== VPS33B (Vacuolar protein sorting-associated protein 33B), Chlorocebus sabaeus ==

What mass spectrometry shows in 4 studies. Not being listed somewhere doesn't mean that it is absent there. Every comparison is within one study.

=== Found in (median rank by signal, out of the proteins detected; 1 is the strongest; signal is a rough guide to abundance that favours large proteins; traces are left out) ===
- Vero E6 cells (Chlorocebus sabaeus with Severe acute respiratory syndrome coronavirus 2) | #2700 of 5300 (2 studies, 2400 to 3100)
- Vero E6 cells | #2800 of 5100 (2 studies, 2300 to 3200)
- COS-7 cells | #4500 of 7900 (1 study)